# Trypanosoma cruzi TCDM_04273, Uncharacterized protein [V5BH56]

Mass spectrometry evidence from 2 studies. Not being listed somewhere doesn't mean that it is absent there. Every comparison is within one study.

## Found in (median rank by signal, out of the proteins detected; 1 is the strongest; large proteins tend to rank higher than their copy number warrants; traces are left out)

- cultured cells (Trypanosoma cruzi with Rattus norvegicus); #1300 of 3100 (1 study)
- cultured cells; #1400 of 3400 (2 studies, 1000 to 1800)

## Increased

- Trypanosoma cruzi Sylvio X10 metacyclic trypomastigotes purified from culture vs Trypanosoma cruzi Sylvio X10 epimastigotes from axenic culture | metacyclic trypomastigotes vs epimastigotes | 5.2x (n=4)
- Trypanosoma cruzi Sylvio X10 cell culture-derived trypomastigotes from infected H9-C2 cardiomyocyte cultures vs Trypanosoma cruzi Sylvio X10 epimastigotes from axenic culture | cell-derived trypomastigotes vs epimastigotes | 4x (n=4)